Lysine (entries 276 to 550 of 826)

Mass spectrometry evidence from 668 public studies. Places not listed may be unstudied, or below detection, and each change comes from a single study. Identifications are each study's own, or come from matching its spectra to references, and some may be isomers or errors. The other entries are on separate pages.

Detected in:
• HCC1806 cells (Homo sapiens) [1 study]
• Hs 578T cells (Homo sapiens) [1 study]
• SUM159PT cells (Homo sapiens) [1 study]
• pulmonary artery smooth muscle cells (Homo sapiens) [1 study]
• MDA-MB-453 cells (Homo sapiens) [1 study]
• lymphoblastoid cells (Homo sapiens) [1 study]
• iPSC-derived cardiomyocytes (Homo sapiens) [1 study]
• T cells (Homo sapiens) [1 study]
• MIA PaCa-2 cells (Homo sapiens) [1 study]
• iPSC-derived microglia (Homo sapiens) [1 study]
• red blood cells (Homo sapiens with Plasmodium falciparum) [1 study]
• CAR-T cells (Homo sapiens) [1 study]
• A375-VR cells (Homo sapiens) [1 study]
• red blood cells (Homo sapiens with Babesia divergens) [1 study]
• MCF10A cells (Homo sapiens) [1 study]
• natural killer cells (Homo sapiens) [1 study]
• IMR-90 cells (Homo sapiens) [1 study]
• H1299 cells (Homo sapiens) [1 study]
• A-498 cells (Homo sapiens) [1 study]
• UMRC-2 cells (Homo sapiens) [1 study]
• UMRC-6 cells (Homo sapiens) [1 study]
• clear cell renal cell carcinoma (Homo sapiens) [1 study]
• kidney (Homo sapiens) [1 study]
• right atrium (Homo sapiens) [1 study]
• cerebral cortex (Homo sapiens) [1 study]
• lymphoblastoid cell lines (Homo sapiens) [1 study]
• neural progenitor cells (Homo sapiens) [1 study]
• iPSC-derived neural progenitor cells (Homo sapiens) [1 study]
• iPSC-derived forebrain neurons (Homo sapiens) [1 study]
• 143B cells (Homo sapiens) [1 study]
• 143B cells (Homo sapiens with Saccharomyces cerevisiae) [1 study]
• NALM-6 cells (Homo sapiens) [1 study]
• REH cells (Homo sapiens) [1 study]
• MDS-L cells (Homo sapiens) [1 study]
• SEM cells from CNS (Homo sapiens) [1 study]
• glioma stem cells (Homo sapiens) [1 study]
• shoot (Hordeum vulgare) [1 study]
• edible part (Lactuca sativa) [1 study]
• seed (Lens culinaris) [1 study]
• liver (Macaca fascicularis) [1 study]
• hepatic portal vein serum (Macaca fascicularis) [1 study]
• blood plasma (Macaca mulatta) [1 study]
• fruit (Malus domestica) [1 study]
• pupa (Megachile rotundata) [1 study]
• brain (Mesocricetus auratus) [1 study]
• juvenile (Metacarcinus magister) [1 study]
• blood plasma (Mirounga angustirostris) [1 study]
• cultured cells (Mortierella alpina) [1 study]
• gut (Mus musculus) [1 study]
• epididymal white adipose tissue (Mus musculus) [1 study]
• hindbrain (Mus musculus) [1 study]
• AGY571 cells (Mus musculus) [1 study]
• feces (Mus musculus with Bacteroides acidifaciens) [1 study]
• feces (Mus musculus with Clostridia) [1 study]
• feces (Mus musculus with Escherichia coli) [1 study]
• NIH-3T3 cells (Mus musculus) [1 study]
• glioblastoma neurospheres (Mus musculus) [1 study]
• RAW264.7 cells (Mus musculus) [1 study]
• RAW264.7 cells (Mus musculus with murine norovirus 1) [1 study]
• hypothalamus (Mus musculus) [1 study]
• nucleus accumbens (Mus musculus) [1 study]
• heart left ventricle (Mus musculus) [1 study]
• cecal contents (Mus musculus with Clostridioides difficile) [1 study]
• blood serum (Mus musculus with Pseudomonas aeruginosa) [1 study]
• tumor interstitial fluid (Mus musculus) [1 study]
• C2C12 myoblasts (Mus musculus) [1 study]
• anterior cortex (Mus musculus) [1 study]
• soft tissue sarcoma (Mus musculus) [1 study]
• intestinal organoids (Mus musculus) [1 study]
• cecal contents (Mus musculus with Bacteroides thetaiotaomicron with Clostridium sporogenes with Escherichia coli) [1 study]
• cecal contents (Mus musculus with Bacteroides thetaiotaomicron with Clostridium sporogenes with Escherichia coli with Clostridioides difficile) [1 study]
• cecal contents (Mus musculus with Bacteroides thetaiotaomicron with Collinsella aerofaciens with Eubacterium rectale with Parabacteroides distasonis with Edwardsiella tarda) [1 study]
• cecal contents (Mus musculus with Bacteroides thetaiotaomicron with Collinsella aerofaciens with Eubacterium rectale with Parabacteroides distasonis with Edwardsiella tarda with Clostridium sporogenes) [1 study]
• cecal contents (Mus musculus with Bacteroides thetaiotaomicron) [1 study]
• cecal contents (Mus musculus with Anaerostipes sp.) [1 study]
• cecal contents (Mus musculus with Citrobacter portucalensis) [1 study]
• feces (Mus musculus with Bacteroides thetaiotaomicron with Collinsella aerofaciens with Eubacterium rectale with Parabacteroides distasonis with Edwardsiella tarda) [1 study]
• feces (Mus musculus with Bacteroides thetaiotaomicron with Collinsella aerofaciens with Eubacterium rectale with Parabacteroides distasonis with Edwardsiella tarda with Clostridium sporogenes) [1 study]
• feces (Mus musculus with Bacteroides thetaiotaomicron) [1 study]
• feces (Mus musculus with Anaerostipes sp.) [1 study]
• feces (Mus musculus with Citrobacter portucalensis) [1 study]
• blood serum (Mus musculus with Bacteroides thetaiotaomicron with Collinsella aerofaciens with Eubacterium rectale with Parabacteroides distasonis with Edwardsiella tarda) [1 study]
• blood serum (Mus musculus with Bacteroides thetaiotaomicron with Collinsella aerofaciens with Eubacterium rectale with Parabacteroides distasonis with Edwardsiella tarda with Clostridium sporogenes) [1 study]
• blood serum (Mus musculus with Bacteroides thetaiotaomicron) [1 study]
• blood serum (Mus musculus with Clostridium sporogenes) [1 study]
• blood serum (Mus musculus with Anaerostipes sp.) [1 study]
• blood serum (Mus musculus with Citrobacter portucalensis) [1 study]
• urine (Mus musculus with Bacteroides thetaiotaomicron with Collinsella aerofaciens with Eubacterium rectale with Parabacteroides distasonis with Edwardsiella tarda) [1 study]
• urine (Mus musculus with Bacteroides thetaiotaomicron with Collinsella aerofaciens with Eubacterium rectale with Parabacteroides distasonis with Edwardsiella tarda with Clostridium sporogenes) [1 study]
• urine (Mus musculus with Bacteroides thetaiotaomicron) [1 study]
• urine (Mus musculus with Clostridium sporogenes) [1 study]
• urine (Mus musculus with Anaerostipes sp.) [1 study]
• urine (Mus musculus with Citrobacter portucalensis) [1 study]
• blood plasma (Mus musculus with Plasmodium chabaudi) [1 study]
• podocytes (Mus musculus) [1 study]
• macrophages (Mus musculus) [1 study]
• macrophages (Mus musculus with Homo sapiens) [1 study]
• peritoneal macrophages (Mus musculus with Homo sapiens) [1 study]
• stress erythroid progenitors (Mus musculus) [1 study]
• duodenum (Mus musculus) [1 study]
• skeletal muscle (tibialis anterior) (Mus musculus) [1 study]
• skeletal muscle (upper arm) (Mus musculus) [1 study]
• 4T1 cells (Mus musculus) [1 study]
• cecum (Mus musculus with Escherichia coli) [1 study]
• hematopoietic stem and progenitor cells (Mus musculus) [1 study]
• tumor-infiltrating neutrophils (Mus musculus) [1 study]
• cecum (Mus musculus with microbial community) [1 study]
• intestinal epithelial cells (Mus musculus) [1 study]
• Fh1fl/fl cells (Mus musculus) [1 study]
• Fh1-/- cells (Mus musculus) [1 study]
• kidney epithelial cells (Mus musculus) [1 study]
• subcutaneous adipose tissue (Mus musculus) [1 study]
• mesenchymal stem cells (Mus musculus) [1 study]
• spleen B cells (Mus musculus) [1 study]
• hypothalamus neurons (Mus musculus) [1 study]
• tumor-associated myeloid cells (Mus musculus) [1 study]
• blood CD8+ T cells (Mus musculus) [1 study]
• spleen and lymph node CD8+ T cells (Mus musculus) [1 study]
• cecal contents (Mus musculus with Eggerthella lenta) [1 study]
• large intestine contents (Mus musculus) [1 study]
• large intestine contents (Mus musculus with Eggerthella lenta) [1 study]
• small intestine contents (Mus musculus with Eggerthella lenta) [1 study]
• dorsal vagal complex (Mus musculus) [1 study]
• choroid plexus (Mus musculus) [1 study]
• peripheral blood mononuclear cells (Mus musculus) [1 study]
• spleen macrophages (Mus musculus) [1 study]
• liver macrophages (Mus musculus) [1 study]
• dorsal root ganglion (Mus musculus) [1 study]
• cultured kidney cells (Mus musculus) [1 study]
• fetal brain (Mus musculus) [1 study]
• fetal heart (Mus musculus) [1 study]
• fetal liver (Mus musculus) [1 study]
• HY19636 cells (Mus musculus) [1 study]
• MEL cells (Mus musculus) [1 study]
• erythroid progenitor cells (Mus musculus) [1 study]
• embryonic liver (Mus musculus) [1 study]
• embryonic cerebrospinal fluid (Mus musculus) [1 study]
• colon mucosa (Mus musculus) [1 study]
• extraocular muscle (Mus musculus) [1 study]
• CAR-T cells (Mus musculus) [1 study]
• CD8 CAR-T cells (Mus musculus) [1 study]
• microglia (Mus musculus) [1 study]
• stomach contents (Mus musculus) [1 study]
• proximal small intestine contents (Mus musculus) [1 study]
• mid small intestine contents (Mus musculus) [1 study]
• distal small intestine contents (Mus musculus) [1 study]
• white adipose tissue (Mus musculus) [1 study]
• amygdala (Mus musculus) [1 study]
• feces (Mus musculus with Limosilactobacillus reuteri) [1 study]
• bronchoalveolar lavage fluid (Mus musculus) [1 study]
• bone marrow-derived macrophages (Mus musculus with Escherichia coli) [1 study]
• Pfa1 cells (Mus musculus) [1 study]
• extensor digitorum longus muscle (Mus musculus) [1 study]
• lung tumor-derived cell lines (Mus musculus) [1 study]
• MPNST cell lines (Mus musculus) [1 study]
• 3T3-L1 cells (Mus musculus) [1 study]
• HY15549 cells (Mus musculus) [1 study]
• natural killer cells (Mus musculus) [1 study]
• astrocytes (Mus musculus) [1 study]
• portal vein plasma (Mus musculus) [1 study]
• small cell lung cancer cells (Mus musculus) [1 study]
• T cells (Mus musculus) [1 study]
• splenic Tfh cells (Mus musculus) [1 study]
• edible part (Musa acuminata) [1 study]
• cultured cells (Mycobacterium tuberculosis) [1 study]
• cultured cells (Navicula perminuta) [1 study]
• leaf (Nicotiana tabacum) [1 study]
• leaf (Nicotiana tabacum with Cucumber mosaic virus) [1 study]
• edible part (Ocimum basilicum) [1 study]
• blood serum (Oncorhynchus mykiss) [1 study]
• skeletal muscle (Oryctolagus cuniculus) [1 study]
• caryopsis (Oryza sativa) [1 study]
• grain (Oryza sativa) [1 study]
• whole plant (Oryza sativa) [1 study]
• flag leaf (Oryza sativa) [1 study]
• rumen fluid (Ovis aries) [1 study]
• leaf (Panicum maximum) [1 study]
• fruit (Phoenix dactylifera) [1 study]
• infected red blood cells (Plasmodium falciparum) [1 study]
• leaf (Populus tremula x Populus tremuloides) [1 study]
• cultured cells (Porphyromonas gingivalis) [1 study]
• brain (Rattus norvegicus) [1 study]
• duodenum (Rattus norvegicus) [1 study]
• ileum (Rattus norvegicus) [1 study]
• placenta (Rattus norvegicus) [1 study]
• kidney cortex (Rattus norvegicus) [1 study]
• kidney outer medulla (Rattus norvegicus) [1 study]
• amniotic fluid (Rattus norvegicus) [1 study]
• retina (Rattus norvegicus) [1 study]
• renal medulla (Rattus norvegicus) [1 study]
• cecum (Rattus norvegicus) [1 study]
• H9c2 cells (Rattus norvegicus) [1 study]
• esophageal epithelium (Rattus norvegicus) [1 study]
• gastrocnemius muscle (Rattus norvegicus) [1 study]
• kidney (Rattus norvegicus) [1 study]
• lung (Rattus norvegicus) [1 study]
• brown adipose tissue (Rattus norvegicus) [1 study]
• white adipose tissue (Rattus norvegicus) [1 study]
• cortex (Rattus norvegicus) [1 study]
• hypothalamus (Rattus norvegicus) [1 study]
• skeletal muscle (vastus lateralis) (Rattus norvegicus) [1 study]
• adrenal gland (Rattus norvegicus) [1 study]
• colon (Rattus norvegicus) [1 study]
• spleen (Rattus norvegicus) [1 study]
• ovary (Rattus norvegicus) [1 study]
• small intestine (Rattus norvegicus) [1 study]
• vena cava (Rattus norvegicus) [1 study]
• cerebrospinal fluid (Rattus norvegicus) [1 study]
• cerebral cortex (Rattus norvegicus) [1 study]
• mesenchymal stem cells (Rattus norvegicus) [1 study]
• cultured cells (Ruegeria pomeroyi) [1 study]
• cultured cells (Salmonella enterica subsp. enterica serovar Typhimurium) [1 study]
• cultured cells (Sinorhizobium meliloti) [1 study]
• leaf (Sisymbrium officinale) [1 study]
• ovary (Solanum lycopersicum) [1 study]
• seed (Solanum lycopersicum with Solanum pimpinellifolium) [1 study]
• edible part (Solanum lycopersicum) [1 study]
• fruit (Solanum lycopersicum) [1 study]
• edible part (Solanum tuberosum) [1 study]
• blood plasma (Sorex araneus) [1 study]
• edible part (Spinacia oleracea) [1 study]
• cultured cells (Streptococcus gordonii) [1 study]
• cultured cells (Streptococcus oralis) [1 study]
• liver (Sus scrofa) [1 study]
• kidney perfusate (Sus scrofa) [1 study]
• urine (Sus scrofa) [1 study]
• cultured cells (Synechocystis sp. PCC 6803) [1 study]
• blood plasma (Tamiasciurus hudsonicus) [1 study]
• tachyzoites (Toxoplasma gondii) [1 study]
• flag leaf (Triticum aestivum) [1 study]
• cultured cells (Trypanosoma brucei brucei) [1 study]
• cultured cells (Veillonella parvula) [1 study]
• seed (Vigna unguiculata) [1 study]
• wine (Vitis vinifera) [1 study]
• V1 blastomere of 8-cell embryo (Xenopus laevis) [1 study]
• tadpole (Xenopus tropicalis) [1 study]
• tail (Xenopus tropicalis) [1 study]
• whole tadpole (Xenopus tropicalis) [1 study]
• leaf (Zea mays with Cochliobolus heterostrophus) [1 study]
• shoot (Zea mays) [1 study]
• edible part (Zea mays) [1 study]
• kernel (Zea mays) [1 study]
• gut (microbial community with Mus musculus) [1 study]
• small intestine contents (microbial community with Mus musculus) [1 study]
• cecal contents (microbial community with Mus musculus) [1 study]
• open ocean surface seawater (microbial community) [1 study]
• feces (microbial community with Canis lupus familiaris) [1 study]
• open ocean seawater (microbial community) [1 study]
• cultured cells (microbial community) [1 study]
• deep chlorophyll maximum (microbial community) [1 study]
• lake water column (microbial community) [1 study]
• oceanic water column (microbial community) [1 study]

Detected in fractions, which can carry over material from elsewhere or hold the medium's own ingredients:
• culture medium (Mus musculus) [3 studies]
• culture medium (Homo sapiens) [2 studies]
• skeletal muscle, mitochondrial matrix (Mus musculus) [2 studies]
• skeletal muscle, extramitochondrial buffer (Mus musculus) [2 studies]
• HL-1 cells, culture medium (Mus musculus) [2 studies]
• cultured cells, culture medium (Acinetobacter johnsonii) [1 study]
• cultured cells, culture medium (Acinetobacter radioresistens) [1 study]
• cultured cells, culture medium (Acutalibacter muris) [1 study]
• cultured cells, culture medium (Akkermansia muciniphila) [1 study]
• egg, polar extract (Apis mellifera) [1 study]
• cultured cells, culture medium (Bacteroides caecimuris) [1 study]
• cultured cells, culture medium (Bifidobacterium animalis) [1 study]
• cultured cells, culture medium (Blautia coccoides) [1 study]
• cultured cells, culture medium (Clostridium innocuum) [1 study]
• cultured cells, culture medium (Eggerthella lenta) [1 study]
• cultured cells, culture medium (Enterocloster clostridioformis) [1 study]
• cultured cells, culture medium (Enterococcus faecalis) [1 study]
• cultured cells, culture medium (Escherichia coli) [1 study]
• BeWo cells, culture medium (Homo sapiens) [1 study]
• breast milk, fat fraction (Homo sapiens) [1 study]
• breast milk, skim fraction (Homo sapiens) [1 study]
• endometrial mesenchymal stem cells, culture medium (Homo sapiens) [1 study]
• HT-29 cells, culture medium (Homo sapiens) [1 study]